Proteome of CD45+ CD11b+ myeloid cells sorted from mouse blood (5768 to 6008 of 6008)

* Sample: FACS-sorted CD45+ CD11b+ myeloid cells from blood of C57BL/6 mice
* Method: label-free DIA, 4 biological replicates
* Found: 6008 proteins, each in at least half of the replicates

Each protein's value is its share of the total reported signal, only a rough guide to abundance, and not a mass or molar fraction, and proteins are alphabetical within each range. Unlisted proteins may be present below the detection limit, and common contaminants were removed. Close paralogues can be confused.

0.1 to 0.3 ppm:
gene name,protein name
Adamts5,A disintegrin and metalloproteinase with thrombospondin motifs 5
Afg3l1,Mitochondrial inner membrane m-AAA protease component AFG3L1
Ap5z1,AP-5 complex subunit zeta-1
Aptx,Aprataxin
Arhgap23,Rho GTPase-activating protein 23
Arhgap6,Rho GTPase-activating protein 6
Arhgef12,Rho guanine nucleotide exchange factor 12
Arnt,Aryl hydrocarbon receptor nuclear translocator
Art4,Ecto-ADP-ribosyltransferase 4
Atpaf1,ATP synthase mitochondrial F1 complex assembly factor 1
Bmp2k,BMP-2-inducible protein kinase
Calcrl,Calcitonin gene-related peptide type 1 receptor
Cars2,"Probable cysteine--tRNA ligase, mitochondrial"
Casd1,N-acetylneuraminate (7)9-O-acetyltransferase
Cdk12,Cyclin-dependent kinase 12
Cdyl,Chromodomain Y-like protein
Cenpi,Centromere protein I
Cep55,Centrosomal protein of 55 kDa
Cep78,Centrosomal protein of 78 kDa
Ciz1,CDKN1A interacting zinc finger protein 1
Clec4e,C-type lectin domain family 4 member E
Coq8b,"Atypical kinase COQ8B, mitochondrial"
Cox7a2l,"Cytochrome c oxidase subunit 7A2-like, mitochondrial"
Cracr2a,EF-hand calcium-binding domain-containing protein 4B
Ctdspl2,CTD small phosphatase-like protein 2
Cyth3,Cytohesin-3
Daam1,Disheveled-associated activator of morphogenesis 1
Dab2ip,Disabled homolog 2-interacting protein
Dcp2,m7GpppN-mRNA hydrolase
Ddx24,ATP-dependent RNA helicase DDX24
Deptor,DEP domain-containing mTOR-interacting protein
Dhrsx,Polyprenol dehydrogenase
Dnajc16,DnaJ homolog subfamily C member 16
Ehmt1,Histone-lysine N-methyltransferase EHMT1
Eif1b,Eukaryotic translation initiation factor 1b
Elp4,Elongator complex protein 4
Emsy,BRCA2-interacting transcriptional repressor EMSY
Epn2,Epsin-2
Erbb3,Receptor tyrosine-protein kinase erbB-3
Fbxo45,F-box/SPRY domain-containing protein 1
Fbxo46,F-box only protein 46
Frem2,FRAS1-related extracellular matrix protein 2
Gaa,Lysosomal alpha-glucosidase
Galnt4,Polypeptide N-acetylgalactosaminyltransferase 4
Ggps1,Geranylgeranyl pyrophosphate synthase
Gins3,DNA replication complex GINS protein PSF3
Gorasp1,Golgi reassembly-stacking protein 1
Gp1ba,Platelet glycoprotein Ib alpha chain
Gpr107,Protein GPR107
Hs1bp3,HCLS1-binding protein 3
Ibtk,Inhibitor of Bruton tyrosine kinase
Ikbkg,NF-kappa-B essential modulator
Il2rb,Interleukin-2 receptor subunit beta
Inpp4b,"phosphatidylinositol-3,4-bisphosphate 4-phosphatase"
Itgb1bp1,Integrin beta-1-binding protein 1
Itprid2,Protein ITPRID2
Jaml,Junctional adhesion molecule-like
Jmjd1c,Probable JmjC domain-containing histone demethylation protein 2C
Kansl1,KAT8 regulatory NSL complex subunit 1
Klc2,Kinesin light chain
Klf4,Krueppel-like factor 4
Kmo,Kynurenine 3-monooxygenase
Leng9,Leukocyte receptor cluster member 9
Limd1,LIM domain-containing protein 1
Map3k11,Mitogen-activated protein kinase kinase kinase 11
Mblac2,Acyl-coenzyme A thioesterase MBLAC2
Mdc1,Mediator of DNA damage checkpoint protein 1
Med30,Mediator of RNA polymerase II transcription subunit 30
Mgrn1,E3 ubiquitin-protein ligase MGRN1
Mier1,Mesoderm induction early response protein 1
Mnat1,CDK-activating kinase assembly factor MAT1
Mrps22,Small ribosomal subunit protein mS22
Mrtfa,Myocardin-related transcription factor A
Naa80,N-alpha-acetyltransferase 80
Nab1,NGFI-A-binding protein 1
Nabp1,SOSS complex subunit B2
Nbea,Neurobeachin
Ncr1,Natural cytotoxicity triggering receptor 1
Nhej1,Non-homologous end-joining factor 1
Nol6,Nucleolar protein 6
Nr4a1,Nuclear receptor subfamily 4 group A member 1
Otub2,Ubiquitin thioesterase OTUB2
Pcdh1,Protocadherin 1
Pdcd7,Programmed cell death 7
Pex16,Peroxisomal membrane protein PEX16
Phc2,Polyhomeotic-like protein 2
Pnpla8,Calcium-independent phospholipase A2-gamma
Polr1b,DNA-directed RNA polymerase I subunit RPA2
Ppp4r2,Serine/threonine-protein phosphatase 4 regulatory subunit 2
Pros1,Vitamin K-dependent protein S
Q149G0,UPF0561 protein C2orf68 homolog
Q91WD4,UPF0415 protein C7orf25 homolog
Ralgapa2,Ral GTPase-activating protein subunit alpha-2
Rara,Retinoic acid receptor alpha
Rb1cc1,RB1-inducible coiled-coil protein 1
Rcl1,RNA 3'-terminal phosphate cyclase-like protein
Rilpl2,RILP-like protein 2
Rnf169,E3 ubiquitin-protein ligase RNF169
Saal1,Protein SAAL1
Sdad1,Protein SDA1 homolog
Sdsl,Serine dehydratase-like
Secisbp2,Selenocysteine insertion sequence-binding protein 2
Sin3b,Paired amphipathic helix protein Sin3b
Slfn9,Schlafen family member 9
Smg7,Nonsense-mediated mRNA decay factor SMG7
Snca,Alpha-synuclein
Sptlc3,Serine palmitoyltransferase 3
Stk11ip,Serine/threonine-protein kinase 11-interacting protein
Tarbp1,tRNA (guanosine(18)-2'-O)-methyltransferase TARBP1
Tcp11l1,T-complex protein 11-like protein 1
Telo2,Telomere length regulation protein TEL2 homolog
Tfap2d,Transcription factor AP-2-delta
Tlk2,Serine/threonine-protein kinase tousled-like 2
Tlr6,Toll-like receptor 6
Tmub1,Transmembrane and ubiquitin-like domain-containing protein 1
Tnfaip3,Tumor necrosis factor alpha-induced protein 3
Tnik,Traf2 and NCK-interacting protein kinase
Trdmt1,tRNA (cytosine(38)-C(5))-methyltransferase
Trerf1,Transcriptional-regulating factor 1
Trmt44,Probable tRNA (uracil-O(2)-)-methyltransferase
Trpm2,Transient receptor potential cation channel subfamily M member 2
Tyw1,S-adenosyl-L-methionine-dependent tRNA 4-demethylwyosine synthase TYW1
Utp23,rRNA-processing protein UTP23 homolog
Vamp2,Vesicle-associated membrane protein 2
Vps13d,Vacuolar protein sorting 13D
Wdfy1,WD repeat and FYVE domain-containing protein 1
Wdr20,WD repeat-containing protein 20
Wrn,Bifunctional 3'-5' exonuclease/ATP-dependent helicase WRN
Yaf2,YY1-associated factor 2
Yeats2,YEATS domain-containing protein 2
Zcchc2,Zinc finger CCHC domain-containing protein 2
Zfc3h1,"Zinc finger, C3H1-type containing"
Zfyve26,Zinc finger FYVE domain-containing protein 26
Znf668,Zinc finger protein 668
Znf687,Zinc finger protein 687

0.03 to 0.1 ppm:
gene,description
2310061I04Rik,RIKEN cDNA 2310061I04 gene
Acap3,"Arf-GAP with coiled-coil, ANK repeat and PH domain-containing protein"
Accs,1-aminocyclopropane-1-carboxylate synthase-like protein 1
Aff1,AF4/FMR2 family member 1
Ankib1,Ankyrin repeat and IBR domain-containing protein 1
Arel1,Apoptosis-resistant E3 ubiquitin protein ligase 1
Arl11,ADP-ribosylation factor-like protein 11
Atg4c,Cysteine protease ATG4C
Atp13a3,Polyamine-transporting ATPase 13A3
Becn1,Beclin-1
Brd7,Bromodomain-containing protein 7
Btbd9,BTB/POZ domain-containing protein 9
Caap1,Caspase activity and apoptosis inhibitor 1
Card11,Caspase recruitment domain-containing protein 11
Cbr2,Carbonyl reductase [NADPH] 2
Cep152,Centrosomal protein of 152 kDa
Chac2,Putative glutathione-specific gamma-glutamylcyclotransferase 2
Chek2,Serine/threonine-protein kinase Chk2
Cma1,Chymase
Cnnm2,Metal transporter CNNM2
Cpb2,Carboxypeptidase B2
Cwf19l2,CWF19-like protein 2
Cyb5a,Cytochrome b5
Ddx49,Probable ATP-dependent RNA helicase DDX49
Dnaja4,DnaJ homolog subfamily A member 4
Dnajb14,DnaJ homolog subfamily B member 14
Dnph1,5-hydroxymethyl-dUMP N-hydrolase
Dph5,Diphthine methyl ester synthase
Dph7,Diphthine methyltransferase
Ecd,Protein ecdysoneless homolog
Eeig1,Early estrogen-induced gene 1 protein
Epc2,Enhancer of polycomb homolog 2
Ercc1,DNA excision repair protein ERCC-1
Evpl,Envoplakin
Fat3,Protocadherin Fat 3
Fcho1,F-BAR domain only protein 1
Galnt6,Polypeptide N-acetylgalactosaminyltransferase 6
Gsap,Gamma-secretase-activating protein
Hbp1,HMG box-containing protein 1
Igf1r,Insulin-like growth factor 1 receptor
Ighv4-1,Immunoglobulin heavy variable 4-1
Ing1,Inhibitor of growth protein 1
Itm2b,Integral membrane protein 2B
Jarid2,Protein Jumonji
Kat2b,Histone acetyltransferase KAT2B
Kremen1,Kremen protein 1
Krt8,"Keratin, type II cytoskeletal 8"
Lrrc14,Leucine-rich repeat-containing protein 14
Ly6d,Lymphocyte antigen 6D
Map4k5,Mitogen-activated protein kinase kinase kinase kinase 5
Mctp1,Multiple C2 and transmembrane domain-containing protein 1
Mdp1,Magnesium-dependent phosphatase 1
Mrps27,Small ribosomal subunit protein mS27
Msto1,Protein misato homolog 1
Mus81,Structure-specific endonuclease subunit MUS81
Myh11,Myosin-11
Nabp2,SOSS complex subunit B1
Nbeal1,Neurobeachin like 1
Ofd1,Centriole and centriolar satellite protein OFD1
Otud7b,OTU domain-containing protein 7B
Pald1,Paladin
Pde8a,"High affinity cAMP-specific and IBMX-insensitive 3',5'-cyclic phosphodiesterase 8A"
Pigo,"GPI ethanolamine phosphate transferase 3, catalytic subunit"
Polr3a,DNA-directed RNA polymerase subunit
Ppan,Suppressor of SWI4 1 homolog
Ppp2r3c,Serine/threonine-protein phosphatase 2A regulatory subunit B'' subunit gamma
Prickle3,Prickle planar cell polarity protein 3
Ptpn18,Tyrosine-protein phosphatase non-receptor type 18
Rab5if,GEL complex subunit OPTI
Rbck1,RanBP-type and C3HC4-type zinc finger-containing protein 1
Rcbtb1,RCC1 and BTB domain-containing protein 1
Rcor3,REST corepressor 3
Riok1,Serine/threonine-protein kinase RIO1
Rusc1,AP-4 complex accessory subunit RUSC1
Scube3,"Signal peptide, CUB and EGF-like domain-containing protein 3"
Serpina7,Thyroxine-binding globulin
Sesn2,Sestrin-2
Slc9a9,Sodium/hydrogen exchanger 9
Stard8,StAR-related lipid transfer protein 8
Tbc1d14,TBC1 domain family member 14
Tprn,Taperin
Trps1,Zinc finger transcription factor Trps1
Vav2,Guanine nucleotide exchange factor VAV2
Znf146,Zinc finger protein OZF
Znf276,Zinc finger protein 276
Znf335,Zinc finger protein 335
Znf654,Zinc finger protein 654

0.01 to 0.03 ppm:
symbol,protein
Atad5,ATPase family AAA domain-containing protein 5
Dpcd,Protein DPCD
Gpld1,Phosphatidylinositol-glycan-specific phospholipase D
Gtpbp6,Putative GTP-binding protein 6
Hps1,BLOC-3 complex member HPS1
Larp4,La-related protein 4
Lztr1,Leucine-zipper-like transcriptional regulator 1
Magi3,"Membrane-associated guanylate kinase, WW and PDZ domain-containing protein 3"
Peak1,Inactive tyrosine-protein kinase PEAK1
Pigx,"GPI alpha-1,4-mannosyltransferase I, stabilizing subunit"
Resf1,Retroelement silencing factor 1
S1pr4,Sphingosine 1-phosphate receptor 4
Senp2,Sentrin-specific protease 2
Setx,Probable helicase senataxin
Trem4,Plasmacytoid dendritic cell-specific receptor
Ube2j2,Ubiquitin-conjugating enzyme E2 J2
Zkscan3,Zinc finger protein with KRAB and SCAN domains 3

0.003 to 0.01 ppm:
gene,description
Mcur1,Mitochondrial calcium uniporter regulator 1
Mllt10,Protein AF-10